## Plasmodium falciparum PMV (Plasmepsin V)

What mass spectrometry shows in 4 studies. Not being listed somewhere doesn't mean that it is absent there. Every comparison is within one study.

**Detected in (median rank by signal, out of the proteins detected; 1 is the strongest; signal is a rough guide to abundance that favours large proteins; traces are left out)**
- gametocytes; rank 790 of 4300 (1 study)
- asexual blood stage (Plasmodium falciparum with Homo sapiens); rank 1300 of 5900 (1 study)
- cultured cells; rank 1300 of 3800 (2 studies, 840 to 1800)
- ookinetes; rank 900 of 1400 (1 study)